**smg-6 (Suppressor with Morphological effect on Genitalia), Caenorhabditis elegans [Q9BL68]**

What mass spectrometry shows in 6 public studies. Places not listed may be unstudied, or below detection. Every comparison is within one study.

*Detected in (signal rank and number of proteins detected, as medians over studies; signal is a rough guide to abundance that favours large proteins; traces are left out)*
• young adult	rank 2600 of 5200 (2 studies, 1900 to 3300)
• whole animal	rank 3300 of 6000 (1 study)

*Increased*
• adult day 12 vs adult day 2, both control RNAi — whole adult Caenorhabditis elegans worms fed E. coli HT115 — 1.9x (n=5)

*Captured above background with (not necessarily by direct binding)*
• UV-crosslinked vs non-crosslinked oligo(dT) capture, vhl-1(ok161) mutant — oligo(dT) pull-downs from young adult vhl-1(ok161) mutant Caenorhabditis elegans worms — 56x (n=2)

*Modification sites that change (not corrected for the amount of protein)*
• S69 phosphorylation (Q9BL69): daf-15 knockdown vs control — L1 larvae of Caenorhabditis elegans — 4.5x lower (n=10)